Bos taurus RTN3 (Reticulon-3)

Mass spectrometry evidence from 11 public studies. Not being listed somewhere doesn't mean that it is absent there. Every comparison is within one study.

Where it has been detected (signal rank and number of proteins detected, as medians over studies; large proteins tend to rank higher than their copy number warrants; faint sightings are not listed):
* myoblasts: rank 700 of 4800 (1 study)
* granulosa cells: rank 760 of 4100 (1 study)
* endometrial epithelial cells: rank 590 of 1700 (1 study)
* cerebral cortex: rank 540 of 1200 (1 study)
* kidney: rank 1100 of 5200 (1 study)
* testis: rank 1400 of 4400 (1 study)
* cumulus cells: rank 1000 of 2100 (1 study)
* anterior pituitary: rank 1600 of 3800 (1 study)
* rumen epithelium: rank 2000 of 3000 (1 study)

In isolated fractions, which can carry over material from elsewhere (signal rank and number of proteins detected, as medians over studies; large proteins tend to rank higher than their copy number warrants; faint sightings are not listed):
* rod outer segments, membranes: rank 450 of 2900 (1 study)
* vitreous humor, extracellular vesicles: rank 280 of 970 (1 study)

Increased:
* conventional differentiation medium vs undifferentiated myoblasts in myoblast medium, in primary bovine myoblast lines derived from skeletal muscle and expanded in culture: 1.5x (n=2)